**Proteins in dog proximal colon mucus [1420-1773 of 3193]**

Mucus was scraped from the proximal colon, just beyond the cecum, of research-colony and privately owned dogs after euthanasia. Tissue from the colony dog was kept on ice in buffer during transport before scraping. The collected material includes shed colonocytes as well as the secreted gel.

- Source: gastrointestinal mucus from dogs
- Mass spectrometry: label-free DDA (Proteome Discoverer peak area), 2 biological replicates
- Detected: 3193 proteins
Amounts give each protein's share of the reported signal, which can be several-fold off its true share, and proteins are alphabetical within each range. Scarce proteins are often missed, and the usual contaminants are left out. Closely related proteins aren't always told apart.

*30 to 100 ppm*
- A0A5F4CWD2, Uncharacterized protein
- A0A5F4CXR9, Uncharacterized protein
- ABCC1, Multidrug resistance-associated protein 1
- ABCD3, ATP binding cassette subfamily D member 3
- ACP1, Acid phosphatase 1
- ADAP1, ArfGAP with dual PH domains 1
- AGPS, Alkylglycerone-phosphate synthase
- AHSA1, Activator of HSP90 ATPase activity 1
- AKR7L, Aldo-keto reductase family 7 like (gene/pseudogene)
- ANP32E, Acidic nuclear phosphoprotein 32 family member E
- AP2A1, AP-2 complex subunit alpha
- APEX1, DNA-(apurinic or apyrimidinic site) lyase
- APOA4, Apolipoprotein A-IV
- ARPC1A, Actin-related protein 2/3 complex subunit
- ARRB1, Arrestin beta 1
- ATP2B2, Calcium-transporting ATPase
- AUH, AU RNA binding methylglutaconyl-CoA hydratase
- BAIAP2L1, BAI1 associated protein 2 like 1
- BAX, BCL2 associated X, apoptosis regulator
- BCKDK, Protein-serine/threonine kinase
- BCL2L13, BCL2 like 13
- BCL2L15, BCL2 like 15
- BROX, BRO1 domain and CAAX motif containing
- BZW2, Basic leucine zipper and W2 domains 2
- CAPRIN1, Uncharacterized protein
- CCDC47, Coiled-coil domain containing 47
- CCDC56, Coiled-coil_56 domain-containing protein
- CD151, Tetraspanin
- CD36, CD36 molecule
- CD63, Tetraspanin
- CD74, CD74 molecule
- CDIPT, CDP-diacylglycerol--inositol 3-phosphatidyltransferase
- CFB, Uncharacterized protein
- CHP1, Calcineurin like EF-hand protein 1
- CLMN, Calmin
- CLU, Clusterin
- CLUH, Clustered mitochondria protein homolog
- CLYBL, Citrate lyase beta like
- CTH, Cystathionine gamma-lyase
- CYP51A1, Cytochrome P450 family 51 subfamily A member 1
- DCTN3, Dynactin subunit 3
- DCTN4, Dynactin subunit 4
- DCXR, Dicarbonyl and L-xylulose reductase
- DHFR, DHFR domain-containing protein
- DNM1L, Dynamin 1 like
- DPM1, Dolichol-phosphate mannosyltransferase subunit 1
- E2RTC1, Ig-like domain-containing protein
- EIF2S3, Eukaryotic translation initiation factor 2 subunit gamma
- EIF3F, Eukaryotic translation initiation factor 3 subunit F
- EIF3M, Eukaryotic translation initiation factor 3 subunit M
- EIF4E, Eukaryotic translation initiation factor 4E
- EML2, EMAP like 2
- EPHX2, Epoxide hydrolase 2
- ERBIN, Erbb2 interacting protein
- ERMP1, Endoplasmic reticulum metallopeptidase 1
- FAM3C, Family with sequence similarity 3 member C
- FOLH1, Uncharacterized protein
- GAL3ST2, Galactose-3-O-sulfotransferase 2
- GALNT5, Polypeptide N-acetylgalactosaminyltransferase
- GAR1, H/ACA ribonucleoprotein complex subunit
- GBE1, 1,4-alpha-glucan branching enzyme 1
- GDA, Guanine deaminase
- GET3
- GIMAP4, GTPase, IMAP family member 4
- GNAI2, Guanine nucleotide-binding protein G(i) subunit alpha-2
- GOLM2, Cancer susceptibility 4
- HAGH, Hydroxyacylglutathione hydrolase
- HIBADH, 3-hydroxyisobutyrate dehydrogenase
- HMGB2, High mobility group box 2
- IARS1, Isoleucyl-tRNA synthetase
- ISOC1, Isochorismatase domain containing 1
- ITGAV, Integrin subunit alpha V
- ITIH2, Inter-alpha-trypsin inhibitor heavy chain 2
- ITIH4, Inter-alpha-trypsin inhibitor heavy chain 4
- KPNA6, Importin subunit alpha
- KTN1, Kinectin 1
- LACTB, Lactamase beta
- LAMTOR3, Late endosomal/lysosomal adaptor, MAPK and MTOR activator 3
- LOC489851, Uncharacterized protein
- LRBA, LPS responsive beige-like anchor protein
- LRRC1, Leucine rich repeat containing 1
- LSM3, U6 snRNA-associated Sm-like protein LSm3
- LUZP1, Leucine zipper protein 1
- MAN2B1, Alpha-mannosidase
- MAPK13, Mitogen-activated protein kinase
- MAPK8, Mitogen-activated protein kinase
- MAPK9, Mitogen-activated protein kinase
- MOB1A, MOB kinase activator 1A
- MRPS22, Uncharacterized protein
- MRPS9, Mitochondrial ribosomal protein S9
- NDUFB5, NADH:ubiquinone oxidoreductase subunit B5
- NHLRC2, NHL repeat containing 2
- NMT1, Glycylpeptide N-tetradecanoyltransferase
- NT5DC1, 5'-nucleotidase domain containing 1
- NUCB1, Nucleobindin 1
- NUDT3, Nudix hydrolase 3
- NUTF2, NTF2 domain-containing protein
- OPA1, OPA1 mitochondrial dynamin like GTPase
- PABPN1, Bcl-2-like protein 2
- PAFAH1B3, Platelet activating factor acetylhydrolase 1b catalytic subunit 3
- PBDC1, Polysacc_synt_4 domain-containing protein
- PCCA, Propionyl-CoA carboxylase subunit alpha
- PDIA5, Protein disulfide isomerase family A member 5
- PFDN2, Prefoldin subunit 2
- PLSCR1, Phospholipid scramblase
- PLXNB2, Plexin B2
- PPM1A, Protein phosphatase, Mg2+/Mn2+ dependent 1A
- PPOX, Protoporphyrinogen oxidase
- PRKCD, Protein kinase C delta type
- PSEN1, Presenilin
- PSMB9, Proteasome subunit beta
- PSMC4, Proteasome 26S subunit, ATPase 4
- PSMD2, 26S proteasome non-ATPase regulatory subunit 2
- PSMD5, Uncharacterized protein
- PSMD8, Proteasome 26S subunit, non-ATPase 8
- RBP4, Retinol binding protein 4
- ROCK2, Rho-associated protein kinase
- RPL18A, 60S ribosomal protein L18a
- RPL37A, Ribosomal protein L37a
- RPS5, Ribosomal protein S5
- RTRAF, Uncharacterized protein
- RUFY1, RUN and FYVE domain containing 1
- SEC23IP, SEC23 interacting protein
- SF3B6, Splicing factor 3b subunit 6
- SLC12A2, Solute carrier family 12 member 2
- SLC25A20, Solute carrier family 25 member 20
- SLC27A2, Solute carrier family 27 member 2
- SLC27A4, Solute carrier family 27 member 4
- SLC36A1, Solute carrier family 36 member 1
- SLC3A1, Solute carrier family 3 member 1
- SLC44A4, Solute carrier family 44 member 4
- SLC51B, Solute carrier family 51 beta subunit
- SNRNP200, Small nuclear ribonucleoprotein U5 subunit 200
- SPCS1, Signal peptidase complex subunit 1
- SPCS2, Signal peptidase complex subunit 2
- SPTLC1, Serine palmitoyltransferase long chain base subunit 1
- SRRT, Serrate, RNA effector molecule
- SSBP1, Single stranded DNA binding protein 1
- STIM1, Stromal interaction molecule 1
- SYPL1, Synaptophysin like 1
- TARS2, Threonyl-tRNA synthetase 2, mitochondrial
- TECR, Trans-2,3-enoyl-CoA reductase
- TES, Testin
- TGM2, Transglutaminase 2
- TMEM87A, Transmembrane protein 87A
- TMIGD1, Transmembrane and immunoglobulin domain containing 1
- TMX3, Thioredoxin related transmembrane protein 3
- TRAF2, TNF receptor-associated factor
- TSFM, Elongation factor Ts, mitochondrial
- TSN, Translin
- TTC39B, Tetratricopeptide repeat domain 39B
- TWF2, Twinfilin actin binding protein 2
- UQCC2, Ubiquinol-cytochrome c reductase complex assembly factor 2
- VAMP8, Vesicle associated membrane protein 8
- VARS1, Valyl-tRNA synthetase
- VILL, Villin like
- VPS4A, Uncharacterized protein
- XPO1, Exportin 1

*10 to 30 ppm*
- A0A5F4BTM1, Ig-like domain-containing protein
- A0A5F4CDF9, Uncharacterized protein
- A0A5F4DHB4, Uncharacterized protein
- A0A5F4DJ18, Ig-like domain-containing protein
- AARS1, Alanyl-tRNA synthetase
- ABCE1, ATP binding cassette subfamily E member 1
- ABCG2, ATP binding cassette subfamily G member 2
- ACOX3, Acyl-coenzyme A oxidase
- AGT, Angiotensinogen
- ANKS4B, Ankyrin repeat and sterile alpha motif domain containing 4B
- AP3D1, AP-3 complex subunit delta
- ARHGAP17, Rho GTPase activating protein 17
- ARMC10, Armadillo repeat containing 10
- ASAH2, Neutral ceramidase
- ATAD3A, ATPase family AAA domain containing 3A
- ATP6V0A1, V-type proton ATPase subunit a
- ATP6V1D, ATPase H+ transporting V1 subunit D
- BCL2L14, BCL2 like 14
- BPHL, Biphenyl hydrolase like
- BPNT2, Inositol monophosphatase domain containing 1
- BSPRY, B-box and SPRY domain containing
- BUB3, BUB3 mitotic checkpoint protein
- BZW1, Basic leucine zipper and W2 domains 1
- CAB39L, Calcium binding protein 39 like
- CANT1, Uncharacterized protein
- CARD8, Uncharacterized protein
- CARM1, Coactivator associated arginine methyltransferase 1
- CASK, Calcium/calmodulin dependent serine protein kinase
- CCDC88C, Coiled-coil domain containing 88C
- CHORDC1, Cysteine and histidine rich domain containing 1
- CST6, Cystatin E/M
- CYP20A1, Cytochrome P450 family 20 subfamily A member 1
- DBT, Dihydrolipoamide acetyltransferase component of pyruvate dehydrogenase complex
- DDX46, DEAD-box helicase 46
- DEGS2, Delta 4-desaturase, sphingolipid 2
- DEK, DEK proto-oncogene
- DHDH, Trans-1,2-dihydrobenzene-1,2-diol dehydrogenase
- DHX15, DEAH-box helicase 15
- DIAPH1, Diaphanous related formin 1
- DNAJC7, DnaJ heat shock protein family (Hsp40) member C7
- DNAJC9, DnaJ heat shock protein family (Hsp40) member C9
- DNASE1, Deoxyribonuclease
- DOCK8, Dedicator of cytokinesis 8
- DPP3, Dipeptidyl peptidase 3
- DPYD, Dihydropyrimidine dehydrogenase
- DPYSL3, Dihydropyrimidinase like 3
- DYNC1I2, Dynein cytoplasmic 1 intermediate chain 2
- EEF1E1, GST C-terminal domain-containing protein
- EIF3D, Eukaryotic translation initiation factor 3 subunit D
- EIF3E, Eukaryotic translation initiation factor 3 subunit E
- EIF3G, Eukaryotic translation initiation factor 3 subunit G
- EIF3I, Eukaryotic translation initiation factor 3 subunit I
- EMC2, ER membrane protein complex subunit 2
- EML1, EMAP like 1
- EPX, Eosinophil peroxidase
- FAM3B, Family with sequence similarity 3 member B
- FAM98A, Family with sequence similarity 98 member A
- FARSB, Phenylalanyl-tRNA synthetase subunit beta
- FBL, Fibrillarin
- FERMT3, Fermitin family member 3
- FKBP3, Peptidylprolyl isomerase
- FNTA, Farnesyltransferase, CAAX box, alpha
- FSCN1, Fascin actin-bundling protein 1
- GALNT12, Polypeptide N-acetylgalactosaminyltransferase
- GLS, Glutaminase
- GNAS, Guanine nucleotide-binding protein G(s) subunit alpha
- GNS, N-acetylglucosamine-6-sulfatase
- GOLGB1, Golgin B1
- GPRC5D, G protein-coupled receptor class C group 5 member D
- GRB2, Growth factor receptor bound protein 2
- GUCY2C, Guanylate cyclase
- H1-0, H1 histone family member 0
- HARS2, Histidyl-tRNA synthetase 2, mitochondrial
- HMGA1, High mobility group protein HMG-I/HMG-Y
- HMGB3, High mobility group box 3
- HP1BP3, Heterochromatin protein 1 binding protein 3
- HPRT1, Hypoxanthine phosphoribosyltransferase
- HRAS, Uncharacterized protein
- HRG, Histidine rich glycoprotein
- HSPH1, Heat shock protein family H (Hsp110) member 1
- IGF2BP2, Insulin like growth factor 2 mRNA binding protein 2
- IMPA2, Inositol-1-monophosphatase
- ITGA2, Integrin subunit alpha 2
- ITGA3, Integrin subunit alpha 3
- KPNA1, Importin subunit alpha
- KPNA4, Importin subunit alpha
- KRT89, IF rod domain-containing protein
- LAD1, Ladinin 1
- LAMP2, Lysosomal associated membrane protein 2
- LARS1, Leucyl-tRNA synthetase
- LGALS1, Uncharacterized protein
- LIMS1, LIM and senescent cell antigen-like-containing domain protein
- LMAN1, Lectin, mannose binding 1
- LOC102151792, L-Fucosyltransferase
- LOC102152480, Uncharacterized protein
- LOC102153864, Uncharacterized protein
- LOC102155200, Ferritin
- LOC475497, Uncharacterized protein
- LOC612644, Cytochrome c oxidase subunit
- LRG1, Leucine rich alpha-2-glycoprotein 1
- LRRFIP2, LRR binding FLII interacting protein 2
- LYZ, Lysozyme
- MAIP1, Matrix AAA peptidase interacting protein 1
- MAP1S, Microtubule associated protein 1S
- MAPRE3, Microtubule associated protein RP/EB family member 3
- METTL26, Methyltransferase like 26
- MRPL11, Mitochondrial ribosomal protein L11
- MRPL15, Mitochondrial ribosomal protein L15
- MRPL27, Mitochondrial ribosomal protein L27
- MRPS21, Mitochondrial ribosomal protein S21
- MRPS23, Mitochondrial ribosomal protein S23
- MRPS27, Mitochondrial ribosomal protein S27
- MSRA, Methionine sulfoxide reductase A
- MYO1C, Myosin IC
- NAGK, BcrAD_BadFG domain-containing protein
- NAP1L1, Nucleosome assembly protein 1 like 1
- NAP1L4, Nucleosome assembly protein 1 like 4
- NPLOC4, NPL4 homolog, ubiquitin recognition factor
- NRAS, Uncharacterized protein
- NSFL1C, NSFL1 cofactor
- OCIAD1, OCIA domain containing 1
- P4HA1, Prolyl 4-hydroxylase subunit alpha 1
- PAFAH2, Platelet-activating factor acetylhydrolase
- PCYT1A, Phosphate cytidylyltransferase 1, choline, alpha
- PDCD4, Programmed cell death 4
- PDCD5, Programmed cell death 5
- PDCD6, Programmed cell death 6
- PEX1, Peroxisomal biogenesis factor 1
- PGM3, Phosphoglucomutase 3
- PKN1, Protein kinase N1
- PKP3, Plakophilin 3
- PLAA, Phospholipase A2 activating protein
- PLCL2, Phosphoinositide phospholipase C
- PLEKHA6, Pleckstrin homology domain containing A6
- PLGRKT, Plasminogen receptor with a C-terminal lysine
- PLPBP, Pyridoxal phosphate homeostasis protein
- PMPCB, Peptidase, mitochondrial processing beta subunit
- PPIH, Peptidyl-prolyl cis-trans isomerase
- PPP1R12A, Protein phosphatase 1 regulatory subunit
- PPP2R2A, Serine/threonine-protein phosphatase 2A 55 kDa regulatory subunit B
- PPP2R5D, Serine/threonine-protein phosphatase 2A 56 kDa regulatory subunit
- PPP6C, Serine/threonine-protein phosphatase
- PPP6R3, Protein phosphatase 6 regulatory subunit 3
- PREB, Prolactin regulatory element binding
- PTCD3, Pentatricopeptide repeat domain 3
- PURA, Purine rich element binding protein A
- QARS1, Glutaminyl-tRNA synthetase
- RALY, RRM domain-containing protein
- RAP2B, RAP2B, member of RAS oncogene family
- RBM39, RNA binding motif protein 39
- RSU1, Ras suppressor protein 1
- RUVBL2, RuvB-like helicase
- SCCPDH, Saccharopine dehydrogenase (putative)
- SEC11A, Signal peptidase complex catalytic subunit SEC11
- SERPINB9, Serpin family B member 9
- SERPING1, Serpin family G member 1
- SF3B4, Splicing factor 3b subunit 4
- SHMT2, Serine hydroxymethyltransferase
- SLC2A1, Solute carrier family 2 member 1
- SLC44A1, Solute carrier family 44 member 1
- SLC5A8, Solute carrier family 5 member 8
- SMC3, Structural maintenance of chromosomes 3
- SNAP23, Synaptosomal-associated protein
- SNRPD2, Small nuclear ribonucleoprotein Sm D2
- SNX5, Sorting nexin 5
- SOD1, Superoxide dismutase
- SPR, Sepiapterin reductase
- SPTBN2, Spectrin beta chain
- SRPRA, Signal recognition particle receptor subunit alpha
- SSB, Small RNA binding exonuclease protection factor La
- ST14, Suppression of tumorigenicity 14
- STAT3, Signal transducer and activator of transcription
- STK24, Serine/threonine kinase 24
- STK26, Serine/threonine kinase 26
- STUB1, STIP1 homology and U-box containing protein 1
- STXBP2, Syntaxin-binding protein 2
- SYTL2, Synaptotagmin like 2
- TBL2, Transducin beta like 2
- TFAM, Transcription factor A, mitochondrial
- TGFBI, Transforming growth factor beta induced
- THRAP3, Thyroid hormone receptor associated protein 3
- TMC5, Transmembrane channel-like protein
- TMX2, Thioredoxin related transmembrane protein 2
- TNRC6B, Trinucleotide repeat containing adaptor 6B
- TPP2, Tripeptidyl peptidase 2
- TPR, Translocated promoter region, nuclear basket protein
- TRAM1, Translocating chain-associated membrane protein 1
- TRAPPC3, Trafficking protein particle complex subunit
- TTLL12, Tubulin tyrosine ligase like 12
- UFC1, Ubiquitin-fold modifier conjugating enzyme 1
- UFM1, Ubiquitin fold modifier 1
- UNC45A, Unc-45 myosin chaperone A
- VPS26B, VPS26, retromer complex component B
- WBP2, WW domain binding protein 2
- XPO7, Exportin 7
- YARS1, Tyrosine--tRNA ligase